Kif20a, Kinesin-like protein KIF20A, Mus musculus

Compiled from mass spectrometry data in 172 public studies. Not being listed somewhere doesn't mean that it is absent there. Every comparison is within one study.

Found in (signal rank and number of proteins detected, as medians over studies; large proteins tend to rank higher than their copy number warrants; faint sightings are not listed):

• MIN6 cells | rank 660 of 8300 (1 study)
• MII oocytes | rank 1000 of 5200 (2 studies, 930 to 1200)
• B16-F10 cells | rank 1300 of 7400 (1 study)
• lung adenocarcinoma cells | rank 1200 of 5500 (1 study)
• anterior presomitic mesoderm | rank 1600 of 7500 (1 study)
• ML-1 cells | rank 1600 of 7000 (1 study)
• posterior presomitic mesoderm | rank 1700 of 7400 (1 study)
• kidney medullary cells | rank 1300 of 4200 (1 study)
• somites | rank 1700 of 7500 (1 study)
• spermatogonia | rank 1600 of 5900 (2 studies, 1500 to 1600)
• MutuDC cells | rank 1700 of 6400 (1 study)
• pre-B cells | rank 1200 of 3100 (1 study)
• head | rank 1600 of 5800 (1 study)
• embryo | rank 1600 of 5400 (2 studies, 1500 to 1800)
• embryonic stem cells | rank 1600 of 5000 (22 studies, middle half 1300 to 2300)
• Th2 cells | rank 1900 of 7200 (2 studies, 1400 to 2400)
• late 1-cell embryo | rank 1700 of 5200 (2 studies, 1400 to 1900)
• spermatocytes | rank 2000 of 7000 (1 study)
• blastocyst | rank 1800 of 5100 (2 studies, 1400 to 2200)
• E0771 cells | rank 2000 of 6000 (1 study)
• retinal progenitor cells | rank 1800 of 4700 (1 study)
• lymph node T cells | rank 2200 of 7000 (1 study)
• mIMCD-3 cells | rank 1800 of 5100 (2 studies, 1100 to 2600)
• embryo head | rank 2300 of 7400 (1 study)
• MH22a cells | rank 2100 of 6300 (1 study)
• late 2-cell embryo | rank 2000 of 5200 (2 studies, 1900 to 2000)
• induced regulatory T cells | rank 1700 of 3800 (1 study)
• gastruloids | rank 2000 of 5000 (1 study)
• cytotoxic T cells | rank 2300 of 6600 (5 studies, 2200 to 2600)
• blood progenitor cells | rank 2600 of 8300 (1 study)
• B cells | rank 2600 of 7500 (1 study)
• muscle satellite cells | rank 1600 of 2700 (1 study)
• pancreatic cancer organoids | rank 2200 of 5100 (1 study)
• immortalized macrophages | rank 2300 of 4900 (1 study)
• CD8+ T cells | rank 2700 of 6900 (8 studies, middle half 1900 to 4400)
• T-cell blasts | rank 2100 of 4100 (1 study)
• round spermatids | rank 2800 of 7000 (1 study)
• Pfa1 cells | rank 2100 of 4100 (1 study)
• small cell lung cancer cells | rank 2500 of 5700 (1 study)
• CLU177 cells | rank 2200 of 4100 (1 study)
• immortalized bone marrow-derived macrophages | rank 2600 of 5700 (2 studies, 1400 to 3800)
• Th17 cells | rank 2800 of 6000 (1 study)
• embryonic fibroblasts | rank 2900 of 6400 (17 studies, middle half 1500 to 3500)
• NIH-3T3 cells | rank 2800 of 5800 (2 studies, 2500 to 3000)
• J774A.1 cells | rank 2800 of 5900 (1 study)
• bone marrow-derived macrophages | rank 3100 of 7100 (4 studies, 2100 to 4400)
• Neuro-2a cells | rank 3200 of 7200 (2 studies, 2600 to 3800)
• Ba/F3 cells | rank 2800 of 5300 (2 studies)
• GT1-7 cells | rank 2400 of 4200 (1 study)
• muscle stem cells | rank 3200 of 6900 (1 study)
• BV-2 cells | rank 3000 of 6100 (2 studies, 1900 to 4100)
• CD4+ T cells | rank 3100 of 6600 (4 studies, 3000 to 3600)
• MEF cells | rank 2800 of 5100 (1 study)
• colon epithelial cells | rank 3100 of 6200 (2 studies, 2400 to 3800)
• CGR8 cells | rank 3100 of 6000 (1 study)
• activated CD4+ T cells | rank 2800 of 4800 (1 study)
• lung tumor | rank 2800 of 4400 (1 study)
• pancreatic cancer cells | rank 3600 of 7100 (1 study)
• γδT17 cells | rank 3400 of 6100 (1 study)
• Hepa 1-6 cells | rank 3900 of 7800 (1 study)
• pluripotent stem cells | rank 3700 of 7000 (1 study)
• AML cells | rank 3400 of 5600 (1 study)
• activated splenocytes | rank 3200 of 5000 (1 study)
• bone marrow inflammatory monocytes | rank 3700 of 6700 (1 study)
• neuroblastoma tumor | rank 4100 of 8200 (2 studies, 4000 to 4200)
• primary myoblasts | rank 3700 of 6000 (1 study)
• T cells | rank 3900 of 6800 (2 studies, 3200 to 4600)
• C2C12 cells | rank 4100 of 7200 (1 study)
• fibroblasts | rank 3900 of 6400 (2 studies, 2400 to 5300)
• spinal cord neural stem cells | rank 3600 of 5400 (1 study)
• pancreatic epithelial cells | rank 3600 of 5400 (1 study)
• hematopoietic progenitor cells | rank 4000 of 6600 (1 study)
• spleen | rank 4600 of 8300 (2 studies, 4500 to 4700)
• LLC cells | rank 3800 of 5500 (1 study)
• mast cells | rank 4200 of 6600 (1 study)
• testis | rank 5300 of 9600 (2 studies, 5100 to 5500)
• colon epithelium (Mus musculus with Citrobacter rodentium) | rank 4400 of 6300 (1 study)
• spinal cord stem cell cultures | rank 5300 of 7700 (1 study)
• thymus | rank 5400 of 8000 (1 study)
• IMG microglial cells | rank 5600 of 8100 (1 study)

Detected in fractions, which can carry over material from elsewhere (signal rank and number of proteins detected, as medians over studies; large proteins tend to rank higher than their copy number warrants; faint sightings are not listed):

• embryonic stem cells, mitotic chromosomes | rank 420 of 3100 (1 study)
• early differentiated embryonic stem cells, chromatin | rank 500 of 4200 (1 study)
• embryonic stem cells, chromatin | rank 450 of 3400 (6 studies, 330 to 910)
• embryonic stem cells, nucleus | rank 560 of 4900 (2 studies, 530 to 590)
• C2C12 cells, nucleus | rank 640 of 5800 (1 study)
• epiblast stem cells, chromatin | rank 560 of 4000 (1 study)
• embryonic fibroblasts, chromatin gradient fraction 2 | rank 560 of 1900 (1 study)
• embryonic stem cells, nuclear extract | rank 900 of 3800 (1 study)
• pluripotent stem cells, chromatin | rank 1200 of 5600 (1 study)
• stem cells, chromatin | rank 1300 of 4600 (1 study)

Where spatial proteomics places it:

• nucleus, non-chromatin (UniProt gives Golgi and cytoplasm) | E14TG2a cells

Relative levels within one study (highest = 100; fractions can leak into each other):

• MII oocytes 100, late 1-cell embryo 50, late 2-cell embryo 44
• MII oocytes 100, blastocyst 67, late 1-cell embryo 56, morula 43, down to 4-cell embryo 33
• fractions of neural stem cells: nucleus 100, whole 37, cytosol 11

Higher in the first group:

• LPS + IL-4 stimulation vs naive [primary B cells from mouse lymph nodes, activated in culture]: quantified only in LPS + IL-4 (n=3)
• LPS and IL-4 (24 h) vs naive [CD19+ B cells sorted from lymph nodes of adult C57BL/6 mice]: quantified only in LPS + IL-4 (n=3)
• anti-CD40 (40 h) vs naive [B cells purified from lymph nodes of adult C57BL/6 mice]: quantified only in CD40 (n=3)
• anti-CD40 + IL-4 (40 h) vs naive [B cells purified from lymph nodes of adult C57BL/6 mice]: quantified only in CD40 + IL-4 (n=3)
• anti-IgM (40 h) vs naive [B cells purified from lymph nodes of adult C57BL/6 mice]: quantified only in IgM (n=3)
• anti-IgM + anti-CD40 (40 h) vs naive [B cells purified from lymph nodes of adult C57BL/6 mice]: quantified only in IgM + CD40 (n=3); this study has 2 more such comparisons
• blastocyst vs full-grown oocyte [blastocysts from C57BL/6J female x PWK/PhJ male mice, cultured in vitro from 8-cell embryos vs full-grown oocytes of C57BL/6J female mice]: quantified only in Blastocyst (n=2)
• T-cadherin siRNA vs control siRNA [C2C12 mouse myotubes]: 1.6x (n=4)
• late G1 (high phospho-Rb) vs G0/early G1 (low phospho-Rb) [activated OT-1 CD8 T cells expanded in culture from mouse lymph nodes, fixed and sorted by cell cycle phase]: 2.9x (n=3)
• S phase vs late G1 phase [activated OT-1 CD8 T cells expanded in culture from mouse lymph nodes, fixed and sorted by cell cycle phase]: 3.2x (n=3)
• G2 and M phase vs late G1 phase [activated OT-1 CD8 T cells expanded in culture from mouse lymph nodes, fixed and sorted by cell cycle phase]: 4.9x (n=3)
• CD3/CD28 stimulation for 48 h vs not stimulated, Foxk1 knockout [CD8+ T cells from wild-type mice]: quantified only in KO 48 h (n=4)
• DSS colitis day 10 vs healthy [decellularized extracellular matrix of colon from mice]: 4.8x (n=5)
• CYLD-deficient vs wild-type, day 4 of reprogramming [mouse embryonic fibroblasts and early iPSC colonies during reprogramming with Yamanaka factors]: 2.7x (n=3)
• Kras G12D induction (doxycycline 24 h) vs uninduced [mouse iKras pancreatic ductal adenocarcinoma cells]: 2.4x (n=2)
• wild-type Citrobacter rodentium infection vs uninfected [intestinal epithelial cells isolated from the colon of mice]: 1.9x (n=2)
• low arginine vs normal arginine medium, both with DMSO [mouse MBEC4 brain microvascular endothelial cells]: 1.6x (n=3)
• osmotic stress (sucrose 450 mosm/L, 24 h) vs control medium, both mock transfected [mouse embryonic fibroblast (MEF) cells]: 1.8x (n=5)
• osmotic stress (sucrose 450 mosm/L, 24 h) vs control medium, both Bpgm knockdown [mouse embryonic fibroblast (MEF) cells]: 2.5x (n=5)
• tirapazamine-resistant subline (kept in 5 µM tirapazamine) vs parental line [mouse MH22a hepatoma cells]: 1.5x (n=3)
• valinomycin vs vehicle [mouse NIH-3T3 fibroblasts]: 1.9x (n=3)
• Erk1 R84S vs wild-type Erk1, day 3 [NIH3T3 mouse fibroblast stable clones expressing human Erk1]: 2.9x (n=3)
• G2 and M phase vs G1 phase [mouse NIH3T3 fibroblasts, fixed and sorted by cell cycle phase]: 4x (n=4)
• early pachytene vs zygotene spermatocytes [sorted male germ cells from mouse testis]: 4x (n=3)
• hypoxia vs normoxia, wild type [murine T cells]: 2.2x (n=4)

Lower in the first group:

• Eif4a1 knockout vs wild type [splenic B cells from Cd23-cre mice activated for 24 h on CD40L-expressing feeder cells with IL-4]: 4.1x (n=3)
• Myc knockout vs control [splenic follicular B cells from mice, sorted and activated in culture with anti-IgM and IL-4 for 24 h]: quantified only in Control (n=3)
• TLR9 ligand added vs none, in wild-type B cells stimulated with anti-IgM and anti-CD40 [splenic CD23+ B cells from mice, purified and stimulated in vitro]: 2x (n=4)
• TLR9 ligand added vs none, in Rock1 knockout B cells stimulated with anti-IgM and anti-CD40 [splenic CD23+ B cells from mice, purified and stimulated in vitro]: 2.2x (n=4)
• quizartinib (24 h) vs untreated [mouse Ba/F3 cells expressing FLT3-ITD with the insertion in the tyrosine kinase domain]: 1.7x (n=4)
• midostaurin (100 nM, 24 h) vs untreated [subcellular fractions of mouse Ba/F3 cells expressing FLT3-ITD in the juxtamembrane domain]: 2.6x (n=4)
• Foxk1 knockout vs wild type, CD3/CD28 stimulation for 24 h [CD8+ T cells from wild-type mice]: 1.7x (n=4)
• C. rodentium-attached vs non-attached cells, wild-type infection at 6 dpi [EpCAM+ colonic epithelial cells sorted from distal colon of C57BL/6 mice]: 2.4x (n=3)
• C. rodentium-attached vs non-attached cells, CRM12 infection at 6 dpi [EpCAM+ colonic epithelial cells sorted from distal colon of C57BL/6 mice]: 1.8x (n=3)
• untreated culture for 12 h vs 0 h [cultured early preimplantation embryos of mice]: 2.1x (n=2)
• CHIR99021 only (PD0325901 withdrawn) for 3 days vs 2iL [mouse E14Tg2a embryonic stem cells]: 1.8x (n=3)
• Elp3 knockout vs control, both with 50 nM rapamycin [mouse EPP2 pancreatic cancer cells with doxycycline-induced Cas9]: 1.6x (n=5)
• 50 nM rapamycin (40 h) vs DMSO in Ctu1 knockout cells [mouse EPP2 pancreatic cancer cells with doxycycline-induced Cas9]: 1.6x (n=5)
• 50 nM rapamycin (40 h) vs DMSO in Elp3 knockout cells [mouse EPP2 pancreatic cancer cells with doxycycline-induced Cas9]: 1.6x (n=5)
• hypoxia (10% O2) 48 h vs normoxia [mouse HL-1 cardiomyocyte cells]: 2.2x (n=3)
• LPS (6 h) vs untreated [immortalised bone marrow-derived macrophages (iBMDM) from mice, control sgRNA]: 1.6x (n=4)
• differentiated enterocyte-like state (Wnt inhibition with IWP-2) vs crypt-like state (Wnt stimulation with CHIR99021) [mini-gut organoids grown from mouse Lgr5+ intestinal stem cells in Matrigel]: 1.9x (n=3)
• differentiated (Wnt inhibition, IWP-2) vs crypt-like (Wnt stimulation, CHIR99021) [mini-gut organoids grown in Matrigel from mouse Lgr5+ intestinal stem cells]: 2x (n=3)
• late 1-cell embryos vs MII oocytes [late 1-cell embryos of B6D2F1 mice vs metaphase II oocytes of B6D2F1 mice]: 2x (n=2)
• late 1-cell embryo vs MII oocyte [mouse oocytes and preimplantation embryos]: 1.7x (n=3)
• Neisseria OMVs (50 µg/mL, 24 h) vs PBS [mouse macrophages in culture]: 4x (n=3)
• IL-4 vs untreated [cultured primary mouse mast cells]: 2.8x (n=4)
• IgE and IL-4 vs untreated [cultured primary mouse mast cells]: 6.5x (n=4)
• IgE and IL-33 vs untreated [cultured primary mouse mast cells]: 1.7x (n=4)
• IL-4 and IL-33 vs untreated [cultured primary mouse mast cells]: 2.4x (n=4)
• IgE, IL-4 and IL-33 vs untreated [cultured primary mouse mast cells]: 6.3x (n=4)
• day 3 vs day 1 after plating, wild-type Erk1 [NIH3T3 mouse fibroblast stable clones expressing human Erk1]: 5x (n=3)
• day 3 vs day 1 after plating, Erk1 R84H [NIH3T3 mouse fibroblast stable clones expressing human Erk1]: 2.2x (n=3)
• ERK inhibitor (24 h) vs DMSO [primary myoblasts isolated from mouse gastrocnemius muscle and expanded in culture]: quantified only in DMSO control (n=3)
• IFN-γ activation vs resting [phagosomes isolated from RAW264.7 mouse macrophages]: 2.9x (n=3)
• LPS vs untreated, in ROSA control knockout cells [RAW264.7-Dox-Cas9 mouse macrophage cells with Cas9 induced by doxycycline]: 2.6x (n=3)
• round spermatids vs late diplotene spermatocytes [sorted male germ cells from mouse testis]: 2.6x (n=3)
• zygotene vs leptotene spermatocytes [sorted male germ cells from mouse testis]: 3.1x (n=3)
• 4 weeks vs 1 week of age [spleen of C57BL/6J mice]: 2.5x (n=10)
• 8 weeks vs 4 weeks of age [spleen of C57BL/6J mice]: 1.9x (n=10)
• fluvastatin pre-treatment vs none, both LPS + IL-4 in normal medium [splenic B cells from adult C57BL/6J mice]: 3.1x (n=4)
• fluvastatin pre-treatment vs none, both LPS + IL-4 in cholesterol-free medium [splenic B cells from adult C57BL/6J mice]: 9.6x (n=4)
• IL-1β and IL-23 (psoriatic) vs IL-7 alone (homeostatic) [in vitro-expanded IL-17-producing γδ T cells from mouse lymph nodes]: 1.5x (n=12)

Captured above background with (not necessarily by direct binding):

• EdU pulse-chase (2 h) vs DMSO control with 2 h chase [streptavidin pull-downs of EdU-labelled DNA-bound proteins from murine polyomavirus-infected C57 mouse embryonic fibroblasts]: 29x (n=5)
• Klf2 pull-down vs control pull-down [nuclear extracts of mouse embryonic stem cells incubated with beads]: 2.8x (n=2, technical repeats)
• H3K9me3-targeted ProtA-Turbo vs IgG-targeted control, in Suv39h wild-type cells [streptavidin pull-downs after antibody-targeted ProtA-Turbo biotinylation in mouse embryonic stem cells]: 3x (n=2)
• H3K9me3-targeted ProtA-Turbo vs IgG-targeted control, in Suv39h1/2 double knockout cells [streptavidin pull-downs after antibody-targeted ProtA-Turbo biotinylation in mouse embryonic stem cells]: 2x (n=3)
• TRF2 ChIP vs IgG ChIP [ChIP pull-downs of crosslinked chromatin from mouse R1E embryonic stem cells]: 2.2x (n=4)
• BRD2 (anti-mAID) pull-down vs IgG control [anti-mAID pull-downs from nuclear extracts of mouse embryonic stem cells with endogenous BRD2-mAID-V5]: quantified only in BRD2 pull-down (n=3)
• KLF5 antibody pull-down vs IgG control [anti-KLF5 and control IgG immunoprecipitations from mouse E14 embryonic stem cells]: quantified only in ESC KLF5 (n=3)

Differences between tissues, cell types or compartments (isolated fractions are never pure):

• nucleus vs whole cell input [mouse neural stem cells]: 2.7x higher (n=4)
• nucleus vs cytosol [mouse neural stem cells]: 8.9x higher (n=4)
• TIS vs parental cell lysate [Mus musculus T-cell blasts]: quantified only in CD4 T cells (n=3)
• exosomes vs parental cell lysate [Mus musculus T-cell blasts]: 16x lower (n=3)

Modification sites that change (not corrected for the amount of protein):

• S527 phosphorylation (P97329): MEK inhibitor vs DMSO [mouse Ba/F3 pro-B cells expressing JAK2 V617F]: quantified only in MEK inhibitor (n=4)
• S527 phosphorylation (P97329): day 3 vs day 1 after plating, Erk1 R84H [mouse NIH3T3 cell clones stably expressing human Erk1]: 6.2x lower (n=3)
• S542 phosphorylation (P97329): etoposide (0.5 µM, 4 h) vs untreated [mouse embryonic stem cells grown in SILAC medium]: 1.6x higher (n=2)
• S542 phosphorylation (P97329): 450 mOsm/l medium vs 350 mOsm/l control, both at 37 °C [quiescent primary lung fibroblasts from mice, grown to confluence in culture]: 1.7x lower (n=2)
• S542 phosphorylation (P97329): day 3 vs day 1 after plating, wild-type Erk1 [mouse NIH3T3 cell clones stably expressing human Erk1]: 2.6x lower (n=3)
• S542 phosphorylation (P97329): day 3 vs day 1 after plating, Erk1 R84H [mouse NIH3T3 cell clones stably expressing human Erk1]: 2.7x lower (n=3)
• S542 phosphorylation (P97329): day 3 vs day 1 after plating, Erk1 R84S [mouse NIH3T3 cell clones stably expressing human Erk1]: 2.8x lower (n=3)
• S542 phosphorylation (P97329): Fgfr2 lacking exon 18 vs full-length Fgfr2 [mouse NMuMG mammary epithelial cells stably expressing the indicated construct]: quantified only in Fgfr2-FL (n=4)
• S864 phosphorylation (P97329): etoposide (0.5 µM, 4 h) vs untreated [mouse embryonic stem cells grown in SILAC medium]: 11x lower (n=2)
• S865 phosphorylation (P97329): etoposide (0.5 µM, 4 h) vs untreated [mouse embryonic stem cells grown in SILAC medium]: 11x lower (n=2)
• S876 phosphorylation (P97329): day 3 vs day 1 after plating, wild-type Erk1 [mouse NIH3T3 cell clones stably expressing human Erk1]: 4.5x lower (n=3)
• S876 phosphorylation (P97329): day 3 vs day 1 after plating, Erk1 R84H [mouse NIH3T3 cell clones stably expressing human Erk1]: 4.8x lower (n=3)
• S881 phosphorylation (P97329): Fgfr2 lacking exon 18 overexpression vs GFP [mouse NMuMG mammary epithelial cells stably expressing the indicated construct]: 2.5x lower (n=4)
• S881 phosphorylation (P97329): Fgfr2 lacking exon 18 vs full-length Fgfr2 [mouse NMuMG mammary epithelial cells stably expressing the indicated construct]: 1.9x lower (n=4)
• T855 phosphorylation (P97329): etoposide (0.5 µM, 4 h) vs untreated [mouse embryonic stem cells grown in SILAC medium]: 11x lower (n=2)